== Drosophila melanogaster Probable rRNA-processing protein EBP2 homolog (CG1542) ==

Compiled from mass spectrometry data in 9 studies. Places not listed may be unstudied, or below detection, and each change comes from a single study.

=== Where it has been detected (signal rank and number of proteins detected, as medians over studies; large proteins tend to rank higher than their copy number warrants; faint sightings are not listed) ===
- S2R+ cells	no. 1800 of 4200 (1 study)
- larva	no. 2200 of 5100 (2 studies, 1500 to 2800)
- prepupa	no. 2700 of 6900 (1 study)

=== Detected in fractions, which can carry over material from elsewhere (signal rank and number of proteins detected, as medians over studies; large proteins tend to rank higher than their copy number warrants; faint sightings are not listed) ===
- Kc167 cells, nucleus	no. 590 of 3600 (1 study)
- embryo, nucleus	no. 610 of 3600 (1 study)
- L2-4 cells, final pellet	no. 610 of 3300 (1 study)
- L2-4 cells, chromatin	no. 880 of 3400 (1 study)
- L2-4 cells, membranes	no. 1000 of 3900 (1 study)

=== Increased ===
- Fl(2)d knockdown vs lacZ control knockdown — Drosophila S2R+ cells — 1.6-fold (n=4)

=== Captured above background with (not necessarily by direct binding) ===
- NTAP-Ph pull-down vs mock pull-down — anti-protein A pull-downs from cryo-milled Drosophila melanogaster embryos — 3.6-fold (n=3)
- H2A.Z-FlagHA pull-down vs control pull-down — anti-FLAG pull-downs from Drosophila melanogaster ovaries — quantified only in H2A.Z bait (n=3)

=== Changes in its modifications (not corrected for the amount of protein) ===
- K33 SUMOylation (diGly remnant on lysine) (Q9V9Z9): 6xHis-SUMO-TR pull-down vs wild-type control pull-down — ovaries of adult Drosophila melanogaster, Ni-affinity purified and K-GG enriched — quantified only in His-SUMO (n=3)